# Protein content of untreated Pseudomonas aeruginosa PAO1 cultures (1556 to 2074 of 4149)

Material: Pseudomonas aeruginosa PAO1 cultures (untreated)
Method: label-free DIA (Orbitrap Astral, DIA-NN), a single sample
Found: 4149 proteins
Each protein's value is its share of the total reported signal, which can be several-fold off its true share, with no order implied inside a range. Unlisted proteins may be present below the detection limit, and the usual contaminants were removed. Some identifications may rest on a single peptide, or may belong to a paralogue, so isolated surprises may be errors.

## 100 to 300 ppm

| Gene | Description |
| --- | --- |
| aceK | Isocitrate dehydrogenase kinase/phosphatase |
| acyP | Acylphosphatase |
| antB | Anthranilate dioxygenase small subunit |
| coaC | Coenzyme A biosynthesis bifunctional protein CoaBC |
| codA | Cytosine deaminase |
| fdnH | Formate dehydrogenase iron-sulfur subunit |
| glk | Glucokinase |
| lexA | LexA repressor |
| PA0167 | Probable transcriptional regulator |
| PA0354 | Uncharacterized protein |
| PA0876 | Probable transcriptional regulator |
| PA2317 | Probable oxidoreductase |
| PA2345 | FAD/NAD(P)-binding domain-containing protein |
| PA2463 | POTRA domain-containing protein |
| PA2972 | 7-methyl-GTP pyrophosphatase |
| PA3352 | Flagellar protein FlgN |
| PA3808 | Uncharacterized protein PA3808 |
| PA3855 | Glutathione S-transferase family protein |
| PA4135 | Probable transcriptional regulator |
| PA4577 | Uncharacterized protein |
| PA4916 | Nudix hydrolase domain-containing protein |
| PA5088 | Sel1 repeat family protein |
| PA5176 | Nudix hydrolase domain-containing protein |
| PA5281 | Probable hydrolase |
| PA5346 | HDOD domain-containing protein |
| phoQ | Two-component sensor PhoQ |
| phuS | Hemin degrading factor |
| phzA2 | Phenazine biosynthesis protein PhzA2 |
| rimK | Probable alpha-L-glutamate ligase |
| spoT | guanosine-3',5'-bis(diphosphate) 3'-diphosphatase |
| tagJ | Type VI secretion system accessory component TagJ |
| thrB | Homoserine kinase |
| uup | ATP-binding protein Uup |

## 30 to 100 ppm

| Gene | Protein name |
| --- | --- |
| aguB | N-carbamoylputrescine amidohydrolase |
| ambE | AMB antimetabolite synthetase AmbE |
| amgK | N-acetylmuramate/N-acetylglucosamine kinase |
| amgS | histidine kinase |
| ampE | Transmembrane protein AmpE |
| amtB | Ammonium transporter |
| aphA | Acetylpolyamine amidohydrolase 1 |
| argF | Ornithine carbamoyltransferase, anabolic |
| argR | HTH-type transcriptional regulator ArgR |
| aroE | Shikimate dehydrogenase (NADP(+)) |
| atuA | Expressed protein with apparent function in citronellol catabolism |
| bfiR | BfiR |
| bfiS | histidine kinase |
| bifA | cyclic-guanylate-specific phosphodiesterase |
| bkdR | Bkd operon transcriptional regulator |
| brlR | Transcriptional regulator BrlR |
| carR | Response regulator protein CarR |
| carS | Sensor protein kinase CarS |
| ccmD | Heme exporter protein D |
| ccoN1 | cytochrome-c oxidase |
| ccoQ1 | Cytochrome c oxidase, cbb3-type, CcoQ subunit |
| cheB2 | Protein-glutamate methylesterase/protein-glutamine glutaminase 2 |
| cheR2 | Chemotaxis protein methyltransferase 2 |
| cmoA | Carboxy-S-adenosyl-L-methionine synthase |
| coaE | Dephospho-CoA kinase |
| coaX | Type III pantothenate kinase |
| cobJ | Precorrin-3 methylase CobJ |
| cobN | Aerobic cobaltochelatase subunit CobN |
| cobP | Bifunctional adenosylcobalamin biosynthesis protein CobP |
| coIII | Probable cytochrome c oxidase subunit 3 |
| coxA | Cytochrome c oxidase subunit 1 |
| coxB | Cytochrome c oxidase subunit 2 |
| creB | Two-component response regulator CreB |
| csd | Probable cysteine desulfurase |
| cysQ | 3'(2'),5'-bisphosphate nucleotidase CysQ |
| cysT | Sulfate transport system permease protein CysT |
| darP | Dual-action ribosomal maturation protein DarP |
| dauA | FAD-dependent catabolic D-arginine dehydrogenase DauA |
| dauR | Transcriptional regulator DauR |
| dctM | C4-dicarboxylate TRAP transporter large permease protein DctM |
| deaD | ATP-dependent RNA helicase DeaD |
| dht | D-hydantoinase/dihydropyrimidinase |
| dnaB | Replicative DNA helicase |
| dnaE | DNA polymerase III subunit alpha |
| dxr | 1-deoxy-D-xylulose 5-phosphate reductoisomerase |
| eagT6 | Effector EagT6 |
| exsC | Transcriptional anti-antiactivator ExsC |
| fabF2 | 3-oxoacyl-[acyl-carrier-protein] synthase 2 |
| folA | Dihydrofolate reductase |
| folC | Dihydrofolate synthase/folylpolyglutamate synthase |
| folM | Dihydromonapterin reductase |
| fpvR | FpvR |
| fruI | phosphoenolpyruvate--protein phosphotransferase |
| fumC2 | Fumarate hydratase class II 2 |
| gacS | histidine kinase |
| gbdR | HTH-type transcriptional regulator GbdR |
| gbuA | Guanidinobutyrase |
| glcF | Glycolate oxidase iron-sulfur subunit |
| glgP | Alpha-1,4 glucan phosphorylase |
| glmR | GlmR transcriptional regulator |
| glpR | Glycerol-3-phosphate regulon repressor |
| gltB | Glutamate synthase [NADPH] large chain |
| gntR | HTH-type transcriptional regulator GntR |
| gnuT | Gluconate permease |
| greB | Transcription elongation factor GreB |
| grx | Glutaredoxin |
| gshA | Glutamate--cysteine ligase |
| hcpA | Major exported protein |
| hemA | Glutamyl-tRNA reductase |
| hemE | Uroporphyrinogen decarboxylase |
| hemH | Ferrochelatase |
| hexR | HTH-type transcriptional regulator HexR |
| hflX | GTPase HflX |
| hisC2 | Histidinol-phosphate aminotransferase 2 |
| hisE | Phosphoribosyl-ATP pyrophosphatase |
| hmp | Flavohemoprotein |
| holB | DNA polymerase III subunit delta' |
| hscB | Co-chaperone protein HscB homolog |
| hslO | 33 kDa chaperonin |
| iscR | IscR |
| ispA | Geranyltranstransferase |
| ispE | 4-diphosphocytidyl-2-C-methyl-D-erythritol kinase |
| katE | Catalase HPII |
| kdpD | histidine kinase |
| kynA | Tryptophan 2,3-dioxygenase |
| lasA | Protease LasA |
| ldhA | D-lactate dehydrogenase (Fermentative) |
| leuC | 3-isopropylmalate dehydratase large subunit |
| lipA | Lipoyl synthase |
| lipB | Octanoyltransferase |
| liuR | Regulator of liu genes |
| lldD | L-lactate dehydrogenase |
| lolB | Outer-membrane lipoprotein LolB |
| lolD | Lipoprotein-releasing system ATP-binding protein LolD |
| lptA | 1-acyl-sn-glycerol-3-phosphate acyltransferase |
| lptC | Lipopolysaccharide export system protein LptC |
| lpxB | Lipid-A-disaccharide synthase |
| lpxL | Lipid A biosynthesis acyltransferase |
| lpxO1 | Lipopolysaccharide biosynthetic protein LpxO1 |
| mcpA | Methyl-accepting chemotaxis protein McpA |
| metN2 | Methionine import ATP-binding protein MetN 2 |
| metXS | Homoserine O-succinyltransferase |
| mexC | Resistance-Nodulation-Cell Division (RND) multidrug efflux membrane fusion protein MexC |
| mexT | Transcriptional regulator |
| mnmE | tRNA modification GTPase MnmE |
| modA | Tungstate/molybdate/chromate-binding protein ModA |
| modC | Molybdenum import ATP-binding protein ModC |
| moeA2 | Molybdopterin molybdenumtransferase |
| moeB | Molybdopterin-synthase adenylyltransferase |
| motB | Chemotaxis protein MotB |
| mrcB | Penicillin-binding protein 1B |
| msrB | Peptide methionine sulfoxide reductase MsrB |
| mtnB | Methylthioribulose-1-phosphate dehydratase |
| murB | UDP-N-acetylenolpyruvoylglucosamine reductase |
| nadA | Quinolinate synthase |
| nadB | L-aspartate oxidase |
| napC | Cytochrome c-type protein |
| narH | nitrate reductase (quinone) |
| narL | Two-component response regulator NarL |
| nirQ | Denitrification regulatory protein NirQ |
| nnrD | Bifunctional NAD(P)H-hydrate repair enzyme |
| nqrD | Na(+)-translocating NADH-quinone reductase subunit D |
| ntrC | DNA-binding transcriptional regulator NtrC |
| nuoK | NADH-quinone oxidoreductase subunit K |
| nuoL | NADH-quinone oxidoreductase subunit L |
| PA0064 | Transmembrane protein |
| PA0111 | Transmembrane protein |
| PA0156 | Probable Resistance-Nodulation-Cell Division (RND) efflux membrane fusion protein |
| PA0157 | Probable Resistance-Nodulation-Cell Division (RND) efflux membrane fusion protein |
| PA0158 | Probable Resistance-Nodulation-Cell Division (RND) efflux transporter |
| PA0165 | Nucleoside-binding outer membrane protein |
| PA0178 | Chemotaxis protein CheA |
| PA0227 | 3-oxoadipate CoA-transferase |
| PA0268 | Probable transcriptional regulator |
| PA0274 | Secreted protein |
| PA0277 | Peptidase M48 domain-containing protein |
| PA0319 | DNA-binding protein |
| PA0332 | DUF2269 domain-containing protein |
| PA0389 | Methionine biosynthesis protein MetW |
| PA0404 | Putative pre-16S rRNA nuclease |
| PA0421 | Tryptophan 2-monooxygenase |
| PA0471 | Probable transmembrane sensor |
| PA0487 | Probable molybdenum transport regulator |
| PA0495 | Carboxyltransferase domain-containing protein |
| PA0502 | Probable biotin biosynthesis protein bioH |
| PA0533 | Probable transcriptional regulator |
| PA0540 | MAPEG family protein |
| PA0557 | SnoaL-like domain-containing protein |
| PA0565 | Carboxymuconolactone decarboxylase-like domain-containing protein |
| PA0600 | Oxygen sensor histidine kinase NreB |
| PA0601 | Probable two-component response regulator |
| PA0658 | Probable short-chain dehydrogenase |
| PA0735 | DUF4824 family protein |
| PA0741 | NAD(P)-binding domain-containing protein |
| PA0754 | Tripartite tricarboxylate transporter substrate binding protein |
| PA0756 | Probable two-component response regulator |
| PA0853 | Probable oxidoreductase |
| PA0860 | Probable ATP-binding/permease fusion ABC transporter |
| PA0861 | EAL domain-containing protein |
| PA0863 | Probable oxidoreductase |
| PA0926 | Uncharacterized protein |
| PA0941 | Thioredoxin-like fold domain-containing protein |
| PA0949 | NAD(P)H dehydrogenase (quinone) |
| PA0955 | Lipoprotein |
| PA0968 | Thioesterase domain-containing protein |
| PA1005 | Putative beta-barrel assembly-enhancing protease |
| PA1006 | UPF0033 domain-containing protein |
| PA1015 | HTH-type transcriptional repressor AllR |
| PA1027 | aldehyde dehydrogenase (NAD(+)) |
| PA1036 | Uncharacterized protein |
| PA1039 | UPF0225 protein PA1039 |
| PA1040 | Class I SAM-dependent methyltransferase |
| PA1047 | Probable esterase |
| PA1137 | Probable oxidoreductase |
| PA1181 | Diguanylate cyclase |
| PA1198 | NlpC/P60 domain-containing protein |
| PA1205 | Putative quercetin 2,3-dioxygenase PA1205 |
| PA1234 | Thioredoxin family protein |
| PA1253 | 2,5-dioxovalerate dehydrogenase |
| PA1280 | Histidine phosphatase family protein |
| PA1304 | Probable oligopeptidase |
| PA1308 | DUF2937 family protein |
| PA1333 | Lipoprotein |
| PA1343 | Sn-glycerol-3-phosphate transporter |
| PA1354 | YCII-related domain-containing protein |
| PA1365 | Probable siderophore receptor |
| PA1402 | O-methyltransferase |
| PA1408 | Uncharacterized protein |
| PA1429 | Probable cation-transporting P-type ATPase |
| PA1433 | EAL domain-containing protein |
| PA1442 | Flagellar protein FliL |
| PA1486 | S58 family peptidase |
| PA1494 | Mucoidy inhibitor MuiA |
| PA1504 | Probable transcriptional regulator |
| PA1513 | Urate oxidase N-terminal domain-containing protein |
| PA1521 | Guanine deaminase |
| PA1526 | Probable transcriptional regulator |
| PA1530 | Uncharacterized protein |
| PA1608 | Probable chemotaxis transducer |
| PA1616 | Phosphohistidine phosphatase SixA |
| PA1617 | Probable AMP-binding enzyme |
| PA1640 | PNPLA domain-containing protein |
| PA1644 | Flavin reductase like domain-containing protein |
| PA1652 | Transmembrane protein |
| PA1655 | Probable glutathione S-transferase |
| PA1729 | Glutamine amidotransferase domain-containing protein |
| PA1752 | 2-dehydropantoate 2-reductase |
| PA1753 | UspA domain-containing protein |
| PA1807 | ABC-type dipeptide transporter |
| PA1825 | Transmembrane protein |
| PA1842 | DUF469 domain-containing protein |
| PA1852 | DUF3509 domain-containing protein |
| PA1853 | Probable transcriptional regulator |
| PA1881 | Probable oxidoreductase |
| PA1913 | Uncharacterized protein |
| PA1940 | catalase |
| PA1995 | MmcQ/YjbR family DNA-binding protein |
| PA2002 | Short-chain fatty acid transporter |
| PA2021 | DUF3203 family protein |
| PA2047 | Probable transcriptional regulator |
| PA2110 | Carboxyltransferase domain-containing protein |
| PA2111 | Carboxyltransferase domain-containing protein |
| PA2169 | DUF2383 domain-containing protein |
| PA2222 | DUF3218 domain-containing protein |
| PA2329 | Probable ATP-binding component of ABC transporter |
| PA2367 | Type VI secretion system tube protein Hcp |
| PA2379 | Probable oxidoreductase |
| PA2410 | Metal ABC transporter substrate-binding protein |
| PA2448 | Amidohydrolase 3 domain-containing protein |
| PA2475 | Probable cytochrome P450 |
| PA2528 | Probable Resistance-Nodulation-Cell Division (RND) efflux membrane fusion protein |
| PA2529 | TldD/PmbA family protein |
| PA2540 | Bifunctional alpha/beta hydrolase/class I SAM-dependent methyltransferase |
| PA2541 | Probable CDP-alcohol phosphatidyltransferase |
| PA2550 | Probable acyl-CoA dehydrogenase |
| PA2601 | Probable transcriptional regulator |
| PA2604 | Uncharacterized protein PA2604 |
| PA2651 | AI-2E family transporter |
| PA2662 | Short-chain dehydrogenase |
| PA2668 | Uncharacterized protein |
| PA2683 | Probable serine/threonine dehydratase, degradative |
| PA2692 | Probable transcriptional regulator |
| PA2706 | CENP-V/GFA domain-containing protein |
| PA2722 | CENP-V/GFA domain-containing protein |
| PA2729 | Uncharacterized protein |
| PA2754 | DUF883 domain-containing protein |
| PA2764 | AB hydrolase-1 domain-containing protein |
| PA2786 | GAF domain-containing protein |
| PA2801 | Acyl-CoA thioesterase |
| PA2811 | Transport permease protein |
| PA2817 | Dehydrogenase |
| PA2821 | Probable glutathione S-transferase |
| PA2822 | GAF domain-containing protein |
| PA2831 | Peptidase M14 domain-containing protein |
| PA2833 | UspA domain-containing protein |
| PA2843 | Phospho-2-dehydro-3-deoxyheptonate aldolase |
| PA2900 | Probable outer membrane protein |
| PA2901 | DUF4398 domain-containing protein |
| PA2902 | Solute-binding protein family 3/N-terminal domain-containing protein |
| PA2920 | Probable chemotaxis transducer |
| PA2927 | Alpha/beta hydrolase |
| PA2949 | Probable lipase |
| PA2955 | DUF4823 domain-containing protein |
| PA2971 | Large ribosomal RNA subunit accumulation protein YceD |
| PA2986 | Lipoprotein-releasing ABC transporter permease subunit |
| PA2989 | PilZ domain-containing protein |
| PA3023 | Probable lipid kinase YegS-like |
| PA3026 | FAD-binding PCMH-type domain-containing protein |
| PA3041 | Transmembrane protein |
| PA3047 | Probable D-alanyl-D-alanine carboxypeptidase |
| PA3052 | Uncharacterized protein |
| PA3053 | Probable hydrolytic enzyme |
| PA3054 | Peptidase M14 domain-containing protein |
| PA3070 | MoxR family ATPase |
| PA3074 | VWFA domain-containing protein |
| PA3075 | DUF7939 domain-containing protein |
| PA3080 | Photosynthesis system II assembly factor Ycf48/Hcf136-like domain-containing protein |
| PA3084 | DUF2797 domain-containing protein |
| PA3127 | Bleomycin resistance protein |
| PA3131 | 2-dehydro-3-deoxy-phosphogluconate aldolase |
| PA3189 | Probable permease of ABC sugar transporter |
| PA3207 | Histidine kinase |
| PA3212 | Probable ATP-binding component of ABC transporter |
| PA3224 | 3-phosphoglycerate kinase |
| PA3228 | Probable ATP-binding/permease fusion ABC transporter |
| PA3260 | Probable transcriptional regulator |
| PA3273 | Transcriptional regulator |
| PA3297 | RNA helicase |
| PA3301 | Serine aminopeptidase S33 domain-containing protein |
| PA3327 | Probable non-ribosomal peptide synthetase |
| PA3329 | Phthiocerol/phthiodiolone dimycocerosyl transferase |
| PA3336 | Probable major facilitator superfamily (MFS) transporter |
| PA3353 | Pilus assembly protein PilZ |
| PA3419 | UPF0162 protein PA3419 |
| PA3426 | Probable enoyl CoA-hydratase/isomerase |
| PA3427 | Probable short-chain dehydrogenase |
| PA3430 | Putative aldolase class 2 protein PA3430 |
| PA3445 | Putative aliphatic sulfonates-binding protein |
| PA3453 | UPF0502 protein PA3453 |
| PA3461 | Osmoprotectant NAGGN system M42 family peptidase |
| PA3483 | DUF4349 domain-containing protein |
| PA3538 | Probable ATP-binding component of ABC transporter |
| PA3566 | ABM domain-containing protein |
| PA3578 | Uncharacterized isomerase PA3578 |
| PA3618 | CinA C-terminal domain-containing protein |
| PA3659 | Probable aminotransferase |
| PA3676 | Probable Resistance-Nodulation-Cell Division (RND) efflux transporter |
| PA3682 | Isocitrate lyase/phosphoenolpyruvate mutase family protein |
| PA3688 | Pilin assembly protein |
| PA3689 | Probable transcriptional regulator |
| PA3690 | P-type Zn(2+) transporter |
| PA3710 | Probable GMC-type oxidoreductase |
| PA3726 | YaeQ family protein |
| PA3728 | AAA family ATPase |
| PA3734 | PET hydrolase/cutinase-like domain-containing protein |
| PA3754 | Nudix hydrolase domain-containing protein |
| PA3757 | Probable transcriptional regulator |
| PA3758 | Probable N-acetylglucosamine-6-phosphate deacetylase |
| PA3779 | TRAP transporter substrate-binding protein DctP |
| PA3787 | M23 family metallopeptidase |
| PA3789 | PepSY domain-containing protein |
| PA3828 | Lipopolysaccharide export system permease protein LptF |
| PA3850 | DUF1963 domain-containing protein |
| PA3886 | TIGR01459 family HAD-type hydrolase |
| PA3895 | Probable transcriptional regulator |
| PA3896 | Probable 2-hydroxyacid dehydrogenase |
| PA3920 | P-type Cu(2+) transporter |
| PA3950 | DEAD-box ATP-dependent RNA helicase RhpA |
| PA3957 | Probable short-chain dehydrogenase |
| PA3992 | Lytic murein transglycosylase |
| PA4011 | Phosphatidic acid phosphatase type 2/haloperoxidase domain-containing protein |
| PA4060 | Methyltransferase |
| PA4068 | Probable epimerase |
| PA4069 | dTDP-4-dehydrorhamnose reductase |
| PA4121 | Fumarylacetoacetase-like C-terminal domain-containing protein |
| PA4122 | Fumarylacetoacetase-like C-terminal domain-containing protein |
| PA4181 | B3/B4 tRNA-binding domain-containing protein |
| PA4182 | FMN-binding negative transcriptional regulator |
| PA4278 | SPOR domain-containing protein |
| PA4286 | BPL/LPL catalytic domain-containing protein |
| PA4292 | Phosphate transporter |
| PA4320 | Protein-glutamine gamma-glutamyltransferase-like C-terminal domain-containing protein |
| PA4327 | Tetratricopeptide repeat protein |
| PA4340 | Lipid/polyisoprenoid-binding YceI-like domain-containing protein |
| PA4345 | Lipid/polyisoprenoid-binding YceI-like domain-containing protein |
| PA4358 | Ferrous iron transport protein B |
| PA4374 | Probable Resistance-Nodulation-Cell Division (RND) efflux membrane fusion protein |
| PA4381 | Probable two-component response regulator |
| PA4388 | Uncharacterized protein |
| PA4445 | GTP cyclohydrolase 1 type 2 homolog |
| PA4458 | 3-deoxy-D-manno-octulosonate 8-phosphate phosphatase KdsC |
| PA4486 | Carboxymuconolactone decarboxylase-like domain-containing protein |
| PA4502 | Probable binding protein component of ABC transporter |
| PA4506 | ABC-type dipeptide transporter |
| PA4558 | Peptidyl-prolyl cis-trans isomerase |
| PA4610 | Copper resistance protein D domain-containing protein |
| PA4644 | Cupin fold metalloprotein WbuC cupin domain-containing protein |
| PA4656 | TIGR01777 family protein |
| PA4657 | Renalase |
| PA4674 | HTH cro/C1-type domain-containing protein |
| PA4685 | Chromosome partitioning protein |
| PA4686 | Chromosome partitioning protein ParA |
| PA4722 | Aminotransferase |
| PA4736 | DUF2845 domain-containing protein |
| PA4766 | UPF0125 protein PA4766 |
| PA4778 | Uncharacterized HTH-type transcriptional regulator PA4778 |
| PA4843 | diguanylate cyclase |
| PA4851 | Zinc finger/thioredoxin putative domain-containing protein |
| PA4872 | Oxaloacetate decarboxylase |
| PA4879 | AsmA domain-containing protein |
| PA4911 | Probable permease of ABC branched-chain amino acid transporter |
| PA4925 | Small-conductance mechanosensitive channel |
| PA4948 | tRNA threonylcarbamoyladenosine biosynthesis protein TsaE |
| PA4955 | HDOD domain-containing protein |
| PA4963 | ABC-type transport auxiliary lipoprotein component domain-containing protein |
| PA4968 | Esterase |
| PA4972 | DUF3298 domain-containing protein |
| PA4992 | NADP-dependent oxidoreductase domain-containing protein |
| PA5001 | Spore protein YkvP/CgeB glycosyl transferase-like domain-containing protein |
| PA5022 | Mechanosensitive channel MscK |
| PA5026 | DUF4442 domain-containing protein |
| PA5047 | Peptidase M48 domain-containing protein |
| PA5094 | Quaternary amine transport ATP-binding protein |
| PA5095 | Probable permease of ABC transporter |
| PA5104 | HutD family protein |
| PA5122 | DUF4124 domain-containing protein |
| PA5133 | M23ase beta-sheet core domain-containing protein |
| PA5139 | Solute-binding protein family 3/N-terminal domain-containing protein |
| PA5188 | Probable 3-hydroxyacyl-CoA dehydrogenase |
| PA5196 | Retropepsin-like aspartic endopeptidase domain-containing protein |
| PA5198 | Murein tetrapeptide carboxypeptidase |
| PA5226 | TIGR02449 family protein |
| PA5252 | Probable ATP-binding protein YheS |
| PA5279 | DUF484 family protein |
| PA5309 | Probable oxidoreductase |
| PA5329 | Thioesterase domain-containing protein |
| PA5340 | Lipoprotein |
| PA5376 | Probable ATP-binding component of ABC transporter |
| PA5409 | HdeD family acid-resistance protein |
| PA5423 | DUF3299 domain-containing protein |
| PA5428 | Probable transcriptional regulator |
| PA5440 | Probable peptidase |
| PA5459 | Methyltransferase type 11 domain-containing protein |
| PA5472 | Amino acid abc transporter substrate-binding paat family protein |
| PA5488 | Endonuclease/exonuclease/phosphatase domain-containing protein |
| PA5498 | High-affinity zinc uptake system protein ZnuA |
| PA5506 | HTH rpiR-type domain-containing protein |
| PA5508 | Probable glutamine synthetase |
| PA5522 | Probable glutamine synthetase |
| papB | PapB protein |
| parR | Two-component response regulator, ParR |
| pcaD | Beta-ketoadipate enol-lactone hydrolase |
| pcaR | Transcriptional regulator PcaR |
| pcm | Protein-L-isoaspartate O-methyltransferase |
| pcpS | Enterobactin synthase component D |
| pcrH | Regulatory protein PcrH |
| pctC | Methyl-accepting chemotaxis protein PctC |
| pdxY | Pyridoxal kinase PdxY |
| pelB | PelB |
| pgsA | CDP-diacylglycerol--glycerol-3-phosphate 3-phosphatidyltransferase |
| phhR | HTH-type transcriptional regulatory protein TyrR |
| phr | Deoxyribodipyrimidine photo-lyase |
| phzH | asparagine synthase (glutamine-hydrolyzing) |
| pigA | Heme oxygenase PigA |
| pncB2 | Nicotinate phosphoribosyltransferase 2 |
| potA | Spermidine/putrescine import ATP-binding protein PotA |
| prfA | Peptide chain release factor 1 |
| prmA | Ribosomal protein L11 methyltransferase |
| prmB | Ribosomal protein uL3 glutamine methyltransferase |
| pscQ | Translocation protein in type III secretion |
| pslI | PslI |
| pslJ | PslJ |
| pstB | Phosphate import ATP-binding protein PstB |
| ptxS | HTH-type transcriptional regulator PtxS |
| purN | Phosphoribosylglycinamide formyltransferase |
| queA | S-adenosylmethionine:tRNA ribosyltransferase-isomerase |
| radA | DNA repair protein RadA |
| rbsC | Membrane protein component of ABC ribose transporter |
| recB | RecBCD enzyme subunit RecB |
| recR | Recombination protein RecR |
| ribA | GTP cyclohydrolase-2 |
| ribC | Riboflavin synthase |
| ribF | Riboflavin biosynthesis protein |
| rimM | Ribosome maturation factor RimM |
| rlmL | Ribosomal RNA large subunit methyltransferase K/L |
| rmd | GDP-6-deoxy-D-mannose reductase |
| rnc | Ribonuclease 3 |
| rnhA | Ribonuclease HI |
| rocA1 | Two-component response regulator RocA1 |
| rppH | RNA pyrophosphohydrolase |
| rsmA | Ribosomal RNA small subunit methyltransferase A |
| rsmB | Ribosomal RNA small subunit methyltransferase B |
| rsmI | Ribosomal RNA small subunit methyltransferase I |
| sbcB | Exodeoxyribonuclease I |
| selU | tRNA 2-selenouridine synthase |
| soxG | Sarcosine oxidase gamma subunit |
| speE2 | Polyamine aminopropyltransferase 2 |
| surE | 5'-nucleotidase SurE |
| tatB | Sec-independent protein translocase protein TatB |
| tgt | Queuine tRNA-ribosyltransferase |
| thiE | Thiamine-phosphate synthase |
| tmk | Thymidylate kinase |
| tolA | Tol-Pal system protein TolA |
| trmJ | tRNA (cytidine/uridine-2'-O-)-methyltransferase TrmJ |
| trmL | tRNA (cytidine(34)-2'-O)-methyltransferase |
| trpG | Anthranilate synthase component 2 |
| truB | tRNA pseudouridine synthase B |
| truD | tRNA pseudouridine synthase D |
| tsaD | tRNA N6-adenosine threonylcarbamoyltransferase |
| tse5 | Toxin protein Tse5 |
| tssK1 | Type VI secretion system baseplate component TssK1 |
| tssM1 | Type VI secretion system component TssM1 |
| tusA | Sulfur carrier protein TusA |
| tusC | Protein TusC homolog |
| ubiA | 4-hydroxybenzoate octaprenyltransferase |
| ubiC | Probable chorismate pyruvate-lyase |
| ubiX | Flavin prenyltransferase UbiX |
| uraA | Uracil permease |
| uvrD | DNA helicase II |
| vgrG1a | Type VI secretion system spike protein VgrG1a |
| waaC | Lipopolysaccharide heptosyltransferase 1 |
| waaG | UDP-glucose:(Heptosyl) LPS alpha 1,3-glucosyltransferase WaaG |
| wapR | Alpha-1,3-rhamnosyltransferase WapR |
| xcpT | Type II secretion system core protein G |
| xenB | Xenobiotic reductase |
| zapE | Cell division protein ZapE |